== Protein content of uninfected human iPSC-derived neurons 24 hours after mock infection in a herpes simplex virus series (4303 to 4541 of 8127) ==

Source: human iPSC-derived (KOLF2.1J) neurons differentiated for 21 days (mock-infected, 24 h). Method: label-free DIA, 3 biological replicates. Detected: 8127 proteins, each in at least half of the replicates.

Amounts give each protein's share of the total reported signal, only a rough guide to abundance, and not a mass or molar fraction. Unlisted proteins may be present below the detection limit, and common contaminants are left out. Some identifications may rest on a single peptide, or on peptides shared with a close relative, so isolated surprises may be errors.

  HERC2 [O95714]; 14 ppm
  GLTP [Q9NZD2]; 14 ppm
  NKIRAS1 [Q9NYS0]; 14 ppm
  TRMT11 [Q7Z4G4]; 14 ppm
  MAPK7 [Q13164]; 14 ppm
  PUS7 [Q96PZ0]; 14 ppm
  COL26A1 [Q96A83]; 14 ppm
  SLC25A53 [Q5H9E4]; 14 ppm
  PELI2 [Q9HAT8]; 14 ppm
  WARS2 [Q9UGM6]; 14 ppm
  MEPCE [Q7L2J0]; 14 ppm
  CHRNB2 [P17787]; 14 ppm
  ZNF768 [Q9H5H4]; 14 ppm
  POLR1B [Q9H9Y6]; 14 ppm
  DIDO1 [Q9BTC0]; 14 ppm
  GLCCI1 [Q86VQ1]; 14 ppm
  STIM1 [Q13586]; 14 ppm
  RASA2 [Q15283]; 14 ppm
  ATAD2B [Q9ULI0]; 14 ppm
  RCHY1 [Q96PM5]; 14 ppm
  ARL9 [Q6T311]; 14 ppm, detected in 2 of 3
  MIOS [Q9NXC5]; 14 ppm
  DPF3 [Q92784]; 14 ppm
  SNTB2 [Q13425]; 14 ppm
  TUT7 [Q5VYS8]; 14 ppm
  ADCY9 [O60503]; 14 ppm
  IQGAP2 [Q13576]; 14 ppm
  CEP170B [Q9Y4F5]; 14 ppm
  TRMT1L [Q7Z2T5]; 14 ppm
  SMDT1 [Q9H4I9]; 14 ppm
  SEMA4B [Q9NPR2]; 14 ppm
  MMAA [Q8IVH4]; 14 ppm
  MKRN2 [Q9H000]; 14 ppm
  CERS2 [Q96G23]; 14 ppm
  RGS17 [Q9UGC6]; 14 ppm
  BLTP3A [Q6BDS2]; 14 ppm
  MRPS12 [O15235]; 14 ppm
  LRRC14 [Q15048]; 14 ppm
  POGLUT2 [Q6UW63]; 14 ppm
  TMEM169 [Q96HH4]; 14 ppm
  PLEKHJ1 [Q9NW61]; 14 ppm
  MRPL33 [O75394]; 14 ppm
  NUP58 [Q9BVL2]; 14 ppm
  SLC9A7 [Q96T83]; 14 ppm
  NUCB1 [Q02818]; 14 ppm
  GREB1 [Q4ZG55]; 14 ppm
  POLG2 [Q9UHN1]; 14 ppm
  EIF1AY [O14602]; 14 ppm, detected in 2 of 3
  CTTNBP2 [Q8WZ74]; 14 ppm
  CAMK4 [Q16566]; 14 ppm
  SMUG1 [Q53HV7]; 14 ppm
  RPP30 [P78346]; 14 ppm
  PROS1 [P07225]; 14 ppm, detected in 2 of 3
  AKR1B15/AKR1B10 [C9JRZ8]; 14 ppm
  PCIF1 [Q9H4Z3]; 14 ppm
  NUDT10 [Q8NFP7]; 14 ppm
  EXTL2 [Q9UBQ6]; 14 ppm
  ZNG1C/ZNG1F/ZNG1A/… [Q5JTY5]; 14 ppm
  ATOX1 [O00244]; 14 ppm
  RAD21 [O60216]; 14 ppm
  STARD3NL [O95772]; 14 ppm
  ZC3H11A/ZC3H11B [O75152]; 14 ppm
  HSD17B8 [Q92506]; 14 ppm
  ATG13 [O75143]; 14 ppm
  HEATR5B [Q9P2D3]; 14 ppm
  COG1 [Q8WTW3]; 14 ppm
  C11orf98 [E9PRG8]; 14 ppm
  KIF1B [O60333]; 14 ppm
  GDNF [P39905]; 14 ppm
  RALGPS2 [Q86X27]; 14 ppm
  RASAL2 [Q9UJF2]; 14 ppm
  DOP1B [Q9Y3R5]; 14 ppm
  EXOSC3 [Q9NQT5]; 14 ppm
  CNOT9 [Q92600]; 14 ppm
  TBC1D5 [Q92609]; 14 ppm
  LARP6 [Q9BRS8]; 14 ppm
  BICD1/BICD2 [Q96G01]; 13 ppm
  TAX1BP3 [O14907]; 13 ppm
  MAN2B1 [O00754]; 13 ppm
  KTI12 [Q96EK9]; 13 ppm
  ARID3A [Q99856]; 13 ppm
  TMCC1 [O94876]; 13 ppm
  XPO6 [Q96QU8]; 13 ppm
  TMPPE [Q6ZT21]; 13 ppm
  NOB1 [Q9ULX3]; 13 ppm
  HS6ST1/HS6ST3 [O60243]; 13 ppm
  ATP7A [Q04656]; 13 ppm
  CDC123 [O75794]; 13 ppm
  CELF5 [Q8N6W0]; 13 ppm
  ANKRD13B/ANKRD13D [Q86YJ7]; 13 ppm
  SMG9 [Q9H0W8]; 13 ppm
  LIMK2 [P53671]; 13 ppm
  NEK9 [Q8TD19]; 13 ppm
  PSME1 [Q06323]; 13 ppm
  NDUFB8 [O95169]; 13 ppm
  ISCA1 [Q9BUE6]; 13 ppm
  CYP2S1 [Q96SQ9]; 13 ppm
  WDSUB1 [Q8N9V3]; 13 ppm
  NPR2 [P20594]; 13 ppm
  PLS3 [P13797]; 13 ppm
  NUP153 [P49790]; 13 ppm
  NOC4L [Q9BVI4]; 13 ppm
  CDC27 [P30260]; 13 ppm
  PCDH10 [Q9P2E7]; 13 ppm
  SLC39A7 [Q92504]; 13 ppm
  CLIP3 [Q96DZ5]; 13 ppm
  AACS [Q86V21]; 13 ppm
  CYB5R4 [Q7L1T6]; 13 ppm
  GLRX5 [Q86SX6]; 13 ppm
  ZYG11B [Q9C0D3]; 13 ppm
  SLC38A2 [Q96QD8]; 13 ppm
  FZD2/FZD7 [Q14332]; 13 ppm
  NEK7 [Q8TDX7]; 13 ppm
  COG4 [Q9H9E3]; 13 ppm
  NOL10 [Q9BSC4]; 13 ppm
  ARFGAP3 [Q9NP61]; 13 ppm
  RBM33 [Q96EV2]; 13 ppm
  POLR2K [P53803]; 13 ppm, detected in 2 of 3
  MLLT11 [Q13015]; 13 ppm
  COQ6 [Q9Y2Z9]; 13 ppm
  DCAF1 [Q9Y4B6]; 13 ppm
  RWDD4 [Q6NW29]; 13 ppm
  AAR2 [Q9Y312]; 13 ppm
  FRYL [O94915]; 13 ppm
  CPNE7 [Q9UBL6]; 13 ppm
  PPP1R3D [O95685]; 13 ppm
  FBXW9 [Q5XUX1]; 13 ppm
  SLC7A14 [Q8TBB6]; 13 ppm
  CIAO2A [Q9H5X1]; 13 ppm
  CSTF2/CSTF2T [P33240]; 13 ppm
  IRAK1 [P51617]; 13 ppm
  NTHL1 [P78549]; 13 ppm
  SLC4A7 [Q9Y6M7]; 13 ppm
  DNAJC16 [Q9Y2G8]; 13 ppm
  HIRA [P54198]; 13 ppm
  PDE4D [Q08499]; 13 ppm
  SRBD1 [Q8N5C6]; 13 ppm
  POLR1F [Q3B726]; 13 ppm
  SYNRG [Q9UMZ2]; 13 ppm
  SEPHS2 [Q99611]; 13 ppm
  HDAC1 [Q13547]; 13 ppm
  ST7 [Q9NRC1]; 13 ppm
  ODR4 [Q5SWX8]; 13 ppm
  ARHGAP33 [O14559]; 13 ppm
  STX16 [O14662]; 13 ppm
  SH2D3C [Q8N5H7]; 13 ppm
  PGAP4 [Q9BRR3]; 13 ppm
  CPEB2 [Q7Z5Q1]; 13 ppm
  HDAC4 [P56524]; 13 ppm
  PPP1R9A [Q9ULJ8]; 13 ppm
  ETFRF1 [Q6IPR1]; 13 ppm
  XPC [Q01831]; 13 ppm
  SERAC1 [Q96JX3]; 13 ppm
  TMEM164 [Q5U3C3]; 13 ppm
  ACBD6 [Q9BR61]; 13 ppm
  JAM2 [P57087]; 13 ppm
  CLCC1 [Q96S66]; 13 ppm
  USP19 [O94966]; 13 ppm
  CAST [P20810]; 13 ppm
  MCF2L [O15068]; 13 ppm
  TRIM26 [Q12899]; 13 ppm
  ENPP4 [Q9Y6X5]; 13 ppm
  OXSM [Q9NWU1]; 13 ppm
  MDP1 [Q86V88]; 13 ppm
  ANKIB1 [Q9P2G1]; 13 ppm
  GALNT13/GALNT1 [Q8IUC8]; 13 ppm
  ALG8 [Q9BVK2]; 13 ppm
  DDX49 [Q9Y6V7]; 13 ppm
  N4BP1 [O75113]; 13 ppm
  HSP90AA4P [Q58FG1]; 13 ppm
  BTN2A1 [Q7KYR7]; 13 ppm
  TDP2 [O95551]; 13 ppm
  RNF157/MGRN1 [Q96PX1]; 13 ppm
  SPRY4 [Q9C004]; 13 ppm
  NTRK3/NTRK2 [Q16288]; 13 ppm
  COIL [P38432]; 13 ppm
  CHP1 [Q99653]; 13 ppm
  GSTCD [Q8NEC7]; 13 ppm
  LYST [Q99698]; 13 ppm
  TEX2 [Q8IWB9]; 13 ppm
  TTC39C [Q8N584]; 13 ppm
  CHD1 [O14646]; 13 ppm
  ACOX3 [O15254]; 13 ppm
  NCEH1 [Q6PIU2]; 13 ppm
  HSDL2 [Q6YN16]; 13 ppm
  NME4 [O00746]; 13 ppm
  DOCK6 [Q96HP0]; 13 ppm
  MAPDA [Q6DHV7]; 13 ppm
  DACT3 [Q96B18]; 13 ppm
  MSRB2 [Q9Y3D2]; 13 ppm
  MIX23 [Q4VC31]; 13 ppm
  RAPGEF5 [Q92565]; 13 ppm
  ARFIP2 [P53365]; 13 ppm
  EED [O75530]; 13 ppm
  GUCY1A2 [P33402]; 13 ppm
  DHRS11 [Q6UWP2]; 13 ppm
  DNAJB2 [P25686]; 13 ppm
  SLC6A8 [P48029]; 13 ppm
  SLC36A1 [Q7Z2H8]; 13 ppm
  SNAP47 [Q5SQN1]; 13 ppm
  MTMR14 [Q8NCE2]; 13 ppm
  KIAA1549 [Q9HCM3]; 13 ppm
  SREK1 [Q8WXA9]; 13 ppm
  ITCH [Q96J02]; 13 ppm
  SMPD1 [P17405]; 13 ppm
  APOE [P02649]; 13 ppm
  XIAP [P98170]; 13 ppm
  GTF2E1 [P29083]; 13 ppm
  GRIA3 [P42263]; 13 ppm
  CNOT11 [Q9UKZ1]; 13 ppm
  ATAD3B [Q5T9A4]; 13 ppm
  THOC5 [Q13769]; 13 ppm
  INTS13 [Q9NVM9]; 13 ppm
  TDP1 [Q9NUW8]; 13 ppm
  TMEM68 [Q96MH6]; 13 ppm
  CHRNA4 [P43681]; 13 ppm
  ZNF598 [Q86UK7]; 13 ppm
  GNB1L [Q9BYB4]; 13 ppm
  UTP25 [Q68CQ4]; 13 ppm
  USP34 [Q70CQ2]; 13 ppm
  RNF114 [Q9Y508]; 13 ppm
  MALT1 [Q9UDY8]; 13 ppm
  SMCR8 [Q8TEV9]; 13 ppm
  MAP4K3 [Q8IVH8]; 13 ppm
  FTH1 [P02794]; 13 ppm
  NME7 [Q9Y5B8]; 13 ppm
  IMP4 [Q96G21]; 13 ppm
  HDAC3 [O15379]; 13 ppm
  MTPAP [Q9NVV4]; 13 ppm
  ELAPOR2 [A8MWY0]; 13 ppm
  ZNF622 [Q969S3]; 13 ppm
  FAM210B [Q96KR6]; 13 ppm
  SLC25A29 [Q8N8R3]; 13 ppm
  RCC1L [Q96I51]; 13 ppm
  NTRK1 [P04629]; 13 ppm
  ARL5B [Q96KC2]; 13 ppm
  FTL [P02792]; 13 ppm
  TTC19 [Q6DKK2]; 13 ppm
  PPIP5K1 [Q6PFW1]; 13 ppm